# Xenopus tropicalis dlat (Acetyltransferase component of pyruvate dehydrogenase complex)

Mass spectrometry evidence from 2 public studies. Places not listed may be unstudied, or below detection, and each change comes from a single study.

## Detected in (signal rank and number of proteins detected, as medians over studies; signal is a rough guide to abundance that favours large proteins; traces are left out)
  embryo — #330 of 1900 (1 study)
  toe tip — #570 of 2300 (1 study)
  toe tip with claw — #660 of 2100 (1 study)
  back skin — #790 of 2100 (1 study)